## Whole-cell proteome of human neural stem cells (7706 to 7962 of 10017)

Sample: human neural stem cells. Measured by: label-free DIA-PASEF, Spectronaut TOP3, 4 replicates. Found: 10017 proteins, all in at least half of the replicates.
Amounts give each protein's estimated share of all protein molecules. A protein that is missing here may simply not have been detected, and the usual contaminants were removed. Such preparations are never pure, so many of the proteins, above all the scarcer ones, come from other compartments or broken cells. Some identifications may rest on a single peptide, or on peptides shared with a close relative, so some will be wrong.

7706. NDRG1, Protein NDRG1 | 9.4 ppm
7707. SH2B1, SH2B adapter protein 1 | 9.4 ppm
7708. PI4K2B, Phosphatidylinositol 4-kinase type 2-beta | 9.3 ppm
7709. CKM, Creatine kinase M-type | 9.3 ppm
7710. TNIK, TRAF2 and NCK-interacting protein kinase | 9.3 ppm
7711. ZNF121, Zinc finger protein 121 | 9.3 ppm
7712. NECAP1, Adaptin ear-binding coat-associated protein 1 | 9.3 ppm
7713. POLR3G, DNA-directed RNA polymerase III subunit RPC7 | 9.3 ppm
7714. TNK2, Activated CDC42 kinase 1 | 9.3 ppm
7715. LSM11, U7 snRNA-associated Sm-like protein LSm11 | 9.3 ppm
7716. AP5B1, AP-5 complex subunit beta-1 | 9.3 ppm
7717. FCHSD2, F-BAR and double SH3 domains protein 2 | 9.3 ppm
7718. ELOVL2, Very long chain fatty acid elongase 2 | 9.3 ppm
7719. HLA-B, HLA class I histocompatibility antigen, B alpha chain | 9.3 ppm
7720. TRIM41, E3 ubiquitin-protein ligase TRIM41 | 9.3 ppm
7721. PPP1R16A, Protein phosphatase 1 regulatory subunit 16A | 9.3 ppm
7722. JRK, Jerky protein homolog | 9.3 ppm
7723. REEP1, Receptor expression-enhancing protein 1 | 9.3 ppm
7724. SCGN, Secretagogin | 9.3 ppm
7725. MTG2, Mitochondrial ribosome-associated GTPase 2 | 9.3 ppm
7726. TWNK, Twinkle mtDNA helicase | 9.3 ppm
7727. KCTD20, BTB/POZ domain-containing protein KCTD20 | 9.3 ppm
7728. FANCG, Fanconi anemia group G protein | 9.2 ppm
7729. RAD54L, DNA repair and recombination protein RAD54-like | 9.2 ppm
7730. IRAK4, Interleukin-1 receptor-associated kinase 4 | 9.2 ppm
7731. MAGEH1, Melanoma-associated antigen H1 | 9.2 ppm
7732. ZXDC, Zinc finger protein ZXDC | 9.2 ppm
7733. JRKL, Jerky protein homolog-like | 9.2 ppm
7734. ACAD11, Acyl-CoA dehydrogenase family member 11 | 9.2 ppm
7735. FAM89B, Leucine repeat adapter protein 25 | 9.2 ppm
7736. PRDM2, PR domain zinc finger protein 2 | 9.2 ppm
7737. CFAP410, Cilia- and flagella-associated protein 410 | 9.2 ppm
7738. MRM1, rRNA methyltransferase 1, mitochondrial | 9.2 ppm
7739. SPHK2, Sphingosine kinase 2 | 9.2 ppm
7740. ARMCX6, Protein ARMCX6 | 9.2 ppm
7741. ZNF345, Zinc finger protein 345 | 9.2 ppm
7742. TPRG1L, Tumor protein p63-regulated gene 1-like protein | 9.2 ppm
7743. PBLD, Phenazine biosynthesis-like domain-containing protein | 9.2 ppm
7744. MOSPD3, Motile sperm domain-containing protein 3 | 9.2 ppm
7745. MYSM1, Deubiquitinase MYSM1 | 9.2 ppm
7746. DIAPH3, Protein diaphanous homolog 3 | 9.2 ppm
7747. FRMD4B, FERM domain-containing protein 4B | 9.2 ppm
7748. SLC35F2, Solute carrier family 35 member F2 | 9.2 ppm
7749. ZNF71, Endothelial zinc finger protein induced by tumor necrosis factor alpha | 9.2 ppm
7750. C15orf40, UPF0235 protein C15orf40 | 9.2 ppm
7751. STARD3, StAR-related lipid transfer protein 3 | 9.2 ppm
7752. PSEN2, Presenilin-2 | 9.2 ppm
7753. ICE1, Little elongation complex subunit 1 | 9.2 ppm
7754. SYT6, Synaptotagmin-6 | 9.1 ppm
7755. MRS2, Magnesium transporter MRS2 homolog, mitochondrial | 9.1 ppm
7756. NPAT, Protein NPAT | 9.1 ppm
7757. FRMD5, FERM domain-containing protein 5 | 9.1 ppm
7758. CEP20, Centrosomal protein 20 | 9.1 ppm
7759. MEF2D, Myocyte-specific enhancer factor 2D | 9.1 ppm
7760. RBCK1, RanBP-type and C3HC4-type zinc finger-containing protein 1 | 9.1 ppm
7761. SYNJ1, Synaptojanin-1 | 9.1 ppm
7762. HACE1, E3 ubiquitin-protein ligase HACE1 | 9.1 ppm
7763. RNF115, E3 ubiquitin-protein ligase RNF115 | 9.1 ppm
7764. ITPKB, Inositol-trisphosphate 3-kinase B | 9.1 ppm
7765. ARAP3, Arf-GAP with Rho-GAP domain, ANK repeat and PH domain-containing protein 3 | 9.1 ppm
7766. PHKA1, Phosphorylase b kinase regulatory subunit alpha, skeletal muscle isoform | 9.1 ppm
7767. NR2E1, Nuclear receptor subfamily 2 group E member 1 | 9.1 ppm
7768. SFXN5, Sideroflexin-5 | 9.1 ppm
7769. ZNF250, Zinc finger protein 250 | 9.1 ppm
7770. TGIF1, Homeobox protein TGIF1 | 9.1 ppm
7771. KDM8, Bifunctional peptidase and arginyl-hydroxylase JMJD5 | 9.1 ppm
7772. RFXANK, DNA-binding protein RFXANK | 9.1 ppm
7773. EDARADD, Ectodysplasin-A receptor-associated adapter protein | 9.1 ppm
7774. VRTN, Vertnin | 9.1 ppm
7775. LAMTOR5, Ragulator complex protein LAMTOR5 | 9.1 ppm
7776. LMO3, LIM domain only protein 3 | 9.1 ppm
7777. RLIG1, RNA ligase 1 | 9 ppm
7778. GEMIN7, Gem-associated protein 7 | 9 ppm
7779. TK2, Thymidine kinase 2, mitochondrial | 9 ppm
7780. MIEF2, Mitochondrial dynamics protein MID49 | 9 ppm
7781. KDM6A, Lysine-specific demethylase 6A | 9 ppm
7782. PIK3CB, Phosphatidylinositol 4,5-bisphosphate 3-kinase catalytic subunit beta isoform | 9 ppm
7783. TMEM135, Transmembrane protein 135 | 9 ppm
7784. PCGF1, Polycomb group RING finger protein 1 | 9 ppm
7785. SELENOO, Protein adenylyltransferase SelO, mitochondrial | 9 ppm
7786. POMT2, Protein O-mannosyl-transferase 2 | 9 ppm
7787. ODF2, Outer dense fiber protein 2 | 9 ppm
7788. LYRM1, LYR motif-containing protein 1 | 9 ppm
7789. SENP5, Sentrin-specific protease 5 | 9 ppm
7790. CACNA2D1, Voltage-dependent calcium channel subunit alpha-2/delta-1 | 9 ppm
7791. TXNL4B, Thioredoxin-like protein 4B | 9 ppm
7792. ZNF628, Zinc finger protein 628 | 9 ppm
7793. ZBTB14, Zinc finger and BTB domain-containing protein 14 | 9 ppm
7794. PRKCZ, Protein kinase C zeta type | 9 ppm
7795. PICK1, PRKCA-binding protein | 9 ppm
7796. ANXA4, Annexin A4 | 9 ppm
7797. KCTD17, BTB/POZ domain-containing protein KCTD17 | 9 ppm
7798. PKMYT1, Membrane-associated tyrosine- and threonine-specific cdc2-inhibitory kinase | 9 ppm
7799. MAP2K5, Dual specificity mitogen-activated protein kinase kinase 5 | 9 ppm
7800. HERPUD2, Homocysteine-responsive endoplasmic reticulum-resident ubiquitin-like domain member 2 protein | 9 ppm
7801. CDH8, Cadherin-8 | 9 ppm
7802. PIGQ, Phosphatidylinositol N-acetylglucosaminyltransferase subunit Q | 9 ppm
7803. XYLT1, Xylosyltransferase 1 | 9 ppm
7804. ITGB3BP, Centromere protein R | 9 ppm
7805. ETV6, Transcription factor ETV6 | 9 ppm
7806. UPP1, Uridine phosphorylase 1 | 9 ppm
7807. HECA, Headcase protein homolog | 9 ppm
7808. MARCHF7, E3 ubiquitin-protein ligase MARCHF7 | 9 ppm
7809. SIGIRR, Single Ig IL-1-related receptor | 8.9 ppm
7810. AGGF1, Angiogenic factor with G patch and FHA domains 1 | 8.9 ppm
7811. TRIM21, E3 ubiquitin-protein ligase TRIM21 | 8.9 ppm
7812. SNTA1, Alpha-1-syntrophin | 8.9 ppm
7813. PTPN14, Tyrosine-protein phosphatase non-receptor type 14 | 8.9 ppm
7814. TAPT1, Transmembrane anterior posterior transformation protein 1 homolog | 8.9 ppm
7815. TRPC4AP, Short transient receptor potential channel 4-associated protein | 8.9 ppm
7816. MYNN, Myoneurin | 8.9 ppm
7817. POC1A, POC1 centriolar protein homolog A | 8.9 ppm
7818. CENPP, Centromere protein P | 8.9 ppm
7819. FGFRL1, Fibroblast growth factor receptor-like 1 | 8.9 ppm
7820. ZSWIM1, Zinc finger SWIM domain-containing protein 1 | 8.9 ppm
7821. THAP9, DNA transposase THAP9 | 8.9 ppm
7822. LHFPL2, LHFPL tetraspan subfamily member 2 protein | 8.9 ppm
7823. VLDLR, Very low-density lipoprotein receptor | 8.9 ppm
7824. GLI2, Zinc finger protein GLI2 | 8.9 ppm
7825. VGLL4, Transcription cofactor vestigial-like protein 4 | 8.9 ppm
7826. UVRAG, UV radiation resistance-associated gene protein | 8.9 ppm
7827. GAL3ST3, Galactose-3-O-sulfotransferase 3 | 8.9 ppm
7828. PDE4DIP, Myomegalin | 8.9 ppm
7829. PHTF1, Protein PHTF1 | 8.9 ppm
7830. SAMD14, Sterile alpha motif domain-containing protein 14 | 8.9 ppm
7831. CD74, HLA class II histocompatibility antigen gamma chain | 8.9 ppm
7832. RNF145, RING finger protein 145 | 8.8 ppm
7833. CHD2, Chromodomain-helicase-DNA-binding protein 2 | 8.8 ppm
7834. LFNG, Beta-1,3-N-acetylglucosaminyltransferase lunatic fringe | 8.8 ppm
7835. GOLGA1, Golgin subfamily A member 1 | 8.8 ppm
7836. CHIC2, Cysteine-rich hydrophobic domain-containing protein 2 | 8.8 ppm
7837. SLC16A9, Monocarboxylate transporter 9 | 8.8 ppm
7838. ARL6, ADP-ribosylation factor-like protein 6 | 8.8 ppm
7839. NAPB, Beta-soluble NSF attachment protein | 8.8 ppm
7840. PGPEP1, Pyroglutamyl-peptidase 1 | 8.8 ppm
7841. LGALS3, Galectin-3 | 8.8 ppm
7842. PLSCR3, Phospholipid scramblase 3 | 8.8 ppm
7843. CA8, Carbonic anhydrase-related protein | 8.8 ppm
7844. PPP1R35, Protein phosphatase 1 regulatory subunit 35 | 8.8 ppm
7845. S1PR1, Sphingosine 1-phosphate receptor 1 | 8.8 ppm
7846. RNF149, E3 ubiquitin-protein ligase RNF149 | 8.8 ppm
7847. SWSAP1, ATPase SWSAP1 | 8.8 ppm
7848. ZCCHC2, Zinc finger CCHC domain-containing protein 2 | 8.8 ppm
7849. MROH1, Maestro heat-like repeat-containing protein family member 1 | 8.8 ppm
7850. FAM13A, Protein FAM13A | 8.8 ppm
7851. ARHGAP42, Rho GTPase-activating protein 42 | 8.8 ppm
7852. CTXN1, Cortexin-1 | 8.8 ppm
7853. INPP1, Inositol polyphosphate 1-phosphatase | 8.8 ppm
7854. ERCC8, DNA excision repair protein ERCC-8 | 8.8 ppm
7855. MFHAS1, Malignant fibrous histiocytoma-amplified sequence 1 | 8.8 ppm
7856. PROS1, Vitamin K-dependent protein S | 8.8 ppm
7857. FAIM, Fas apoptotic inhibitory molecule 1 | 8.8 ppm
7858. ISCU, Iron-sulfur cluster assembly enzyme ISCU | 8.8 ppm
7859. RNFT2, E3 ubiquitin-protein ligase RNFT2 | 8.8 ppm
7860. ZNF334, Zinc finger protein 334 | 8.8 ppm
7861. RAB30, Ras-related protein Rab-30 | 8.8 ppm
7862. LRCH1, Leucine-rich repeat and calponin homology domain-containing protein 1 | 8.8 ppm
7863. NUDT8, Mitochondrial coenzyme A diphosphatase NUDT8 | 8.8 ppm
7864. KDM1B, Lysine-specific histone demethylase 2 | 8.8 ppm
7865. PYROXD2, Pyridine nucleotide-disulfide oxidoreductase domain-containing protein 2 | 8.7 ppm
7866. MACROD2, ADP-ribose glycohydrolase MACROD2 | 8.7 ppm
7867. BCL2L2, Bcl-2-like protein 2 | 8.7 ppm
7868. SLC22A13, Solute carrier family 22 member 13 | 8.7 ppm
7869. STRADB, STE20-related kinase adapter protein beta | 8.7 ppm
7870. OGG1, N-glycosylase/DNA lyase | 8.7 ppm
7871. RTL8A, Retrotransposon Gag-like protein 8A | 8.7 ppm
7872. TAF1A, TATA box-binding protein-associated factor RNA polymerase I subunit A | 8.7 ppm
7873. SEC11C, Signal peptidase complex catalytic subunit SEC11C | 8.7 ppm
7874. NSUN3, tRNA (cytosine(34)-C(5))-methyltransferase, mitochondrial | 8.7 ppm
7875. AKR1C1, Aldo-keto reductase family 1 member C1 | 8.7 ppm
7876. IRS1, Insulin receptor substrate 1 | 8.7 ppm
7877. COX15, Heme A synthase COX15 | 8.7 ppm
7878. SNRNP48, U11/U12 small nuclear ribonucleoprotein 48 kDa protein | 8.7 ppm
7879. CHST12, Carbohydrate sulfotransferase 12 | 8.7 ppm
7880. PIGH, Phosphatidylinositol N-acetylglucosaminyltransferase subunit H | 8.7 ppm
7881. ARMH3, Armadillo-like helical domain-containing protein 3 | 8.7 ppm
7882. TPCN1, Two pore channel protein 1 | 8.7 ppm
7883. BBS5, BBSome complex member BBS5 | 8.7 ppm
7884. KBTBD4, Kelch repeat and BTB domain-containing protein 4 | 8.7 ppm
7885. DNAAF9, Dynein axonemal assembly factor 9 | 8.7 ppm
7886. WDR62, WD repeat-containing protein 62 | 8.7 ppm
7887. ACVR1B, Activin receptor type-1B | 8.7 ppm
7888. CRYM, Ketimine reductase mu-crystallin | 8.7 ppm
7889. ORM1, Alpha-1-acid glycoprotein 1 | 8.7 ppm
7890. IGSF9, Protein turtle homolog A | 8.7 ppm
7891. SHC1, SHC-transforming protein 1 | 8.6 ppm
7892. TIMM17A, Mitochondrial import inner membrane translocase subunit Tim17-A | 8.6 ppm
7893. PCBD2, Pterin-4-alpha-carbinolamine dehydratase 2 | 8.6 ppm
7894. CASTOR1, Cytosolic arginine sensor for mTORC1 subunit 1 | 8.6 ppm
7895. SIPA1L3, Signal-induced proliferation-associated 1-like protein 3 | 8.6 ppm
7896. ZSCAN29, Zinc finger and SCAN domain-containing protein 29 | 8.6 ppm
7897. UBTD1, Ubiquitin domain-containing protein 1 | 8.6 ppm
7898. VAX1, Ventral anterior homeobox 1 | 8.6 ppm
7899. FBXO17, F-box only protein 17 | 8.6 ppm
7900. FAM219B, Protein FAM219B | 8.6 ppm
7901. SEMA7A, Semaphorin-7A | 8.6 ppm
7902. TBC1D16, TBC1 domain family member 16 | 8.6 ppm
7903. PELI2, E3 ubiquitin-protein ligase pellino homolog 2 | 8.6 ppm
7904. ZNF414, Zinc finger protein 414 | 8.6 ppm
7905. SEC14L2, SEC14-like protein 2 | 8.6 ppm
7906. LMBR1, Limb region 1 protein homolog | 8.6 ppm
7907. PELI1, E3 ubiquitin-protein ligase pellino homolog 1 | 8.6 ppm
7908. TMEM39B, Transmembrane protein 39B | 8.6 ppm
7909. FAM120C, Constitutive coactivator of PPAR-gamma-like protein 2 | 8.6 ppm
7910. KIF21B, Kinesin-like protein KIF21B | 8.6 ppm
7911. TCEAL5, Transcription elongation factor A protein-like 5 | 8.6 ppm
7912. ROBO2, Roundabout homolog 2 | 8.6 ppm
7913. TRIM44, Tripartite motif-containing protein 44 | 8.6 ppm
7914. PEG3, Paternally-expressed gene 3 protein | 8.6 ppm
7915. BRWD1, Bromodomain and WD repeat-containing protein 1 | 8.6 ppm
7916. R3HDM4, R3H domain-containing protein 4 | 8.6 ppm
7917. TUFT1, Tuftelin | 8.6 ppm
7918. CDK14, Cyclin-dependent kinase 14 | 8.6 ppm
7919. IFT70B, Intraflagellar transport protein 70B | 8.6 ppm
7920. ZNF654, Zinc finger protein 654 | 8.5 ppm
7921. TP53, Cellular tumor antigen p53 | 8.5 ppm
7922. COA1, Cytochrome c oxidase assembly factor 1 homolog | 8.5 ppm
7923. CCNYL1, Cyclin-Y-like protein 1 | 8.5 ppm
7924. TMEM74, Transmembrane protein 74 | 8.5 ppm
7925. AKR1C3, Aldo-keto reductase family 1 member C3 | 8.5 ppm
7926. REV3L, DNA polymerase zeta catalytic subunit | 8.5 ppm
7927. TTLL1, Polyglutamylase complex subunit TTLL1 | 8.5 ppm
7928. USP46, Ubiquitin carboxyl-terminal hydrolase 46 | 8.5 ppm
7929. ZSCAN21, Zinc finger and SCAN domain-containing protein 21 | 8.5 ppm
7930. ZNF16, Zinc finger protein 16 | 8.5 ppm
7931. GJC1, Gap junction gamma-1 protein | 8.5 ppm
7932. SLITRK4, SLIT and NTRK-like protein 4 | 8.5 ppm
7933. MAML3, Mastermind-like protein 3 | 8.5 ppm
7934. KIF5A, Kinesin heavy chain isoform 5A | 8.5 ppm
7935. TNRC6C, Trinucleotide repeat-containing gene 6C protein | 8.5 ppm
7936. HTATIP2, Protein HTATIP2 | 8.4 ppm
7937. CPT1C, Palmitoyl thioesterase CPT1C | 8.4 ppm
7938. ETNK2, Ethanolamine kinase 2 | 8.4 ppm
7939. CST3, Cystatin-C | 8.4 ppm
7940. AREL1, Apoptosis-resistant E3 ubiquitin protein ligase 1 | 8.4 ppm
7941. ZNF721, Zinc finger protein 721 | 8.4 ppm
7942. GEN1, Flap endonuclease GEN homolog 1 | 8.4 ppm
7943. YY1AP1, YY1-associated protein 1 | 8.4 ppm
7944. PDGFRB, Platelet-derived growth factor receptor beta | 8.4 ppm
7945. YOD1, Ubiquitin thioesterase OTU1 | 8.4 ppm
7946. MECOM, Histone-lysine N-methyltransferase MECOM | 8.4 ppm
7947. ADARB1, Double-stranded RNA-specific editase 1 | 8.4 ppm
7948. RNF34, E3 ubiquitin-protein ligase RNF34 | 8.4 ppm
7949. KDM5D, Lysine-specific demethylase 5D | 8.4 ppm
7950. ARSD, Arylsulfatase D | 8.4 ppm
7951. COL5A1, Collagen alpha-1(V) chain | 8.4 ppm
7952. LIX1L, LIX1-like protein | 8.4 ppm
7953. NEGR1, Neuronal growth regulator 1 | 8.4 ppm
7954. TMEM168, Transmembrane protein 168 | 8.4 ppm
7955. PEX26, Peroxisome assembly protein 26 | 8.4 ppm
7956. CEP95, Centrosomal protein of 95 kDa | 8.4 ppm
7957. AFF1, AF4/FMR2 family member 1 | 8.4 ppm
7958. SORCS1, VPS10 domain-containing receptor SorCS1 | 8.4 ppm
7959. DAAM2, Disheveled-associated activator of morphogenesis 2 | 8.4 ppm
7960. KBTBD6, Kelch repeat and BTB domain-containing protein 6 | 8.4 ppm
7961. PEX7, Peroxisomal targeting signal 2 receptor | 8.4 ppm
7962. POLR2I, DNA-directed RNA polymerase II subunit RPB9 | 8.4 ppm